**Small ribosomal subunit protein eS4C (rps403) in Schizosaccharomyces pombe [Q9P4W9]**

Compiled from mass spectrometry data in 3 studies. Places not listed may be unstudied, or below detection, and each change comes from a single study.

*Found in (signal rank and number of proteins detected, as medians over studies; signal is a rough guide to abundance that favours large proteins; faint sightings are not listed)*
cultured cells [no. 220 of 2400 (2 studies, 45 to 400)]

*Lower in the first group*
phosphate-free medium for 8 h vs before starvation [Schizosaccharomyces pombe whole-cell lysates]: 2.1-fold
phosphate-free medium for 12 h vs before starvation [Schizosaccharomyces pombe whole-cell lysates]: 3.3-fold
phosphate-free medium for 24 h vs before starvation [Schizosaccharomyces pombe whole-cell lysates]: 4.9-fold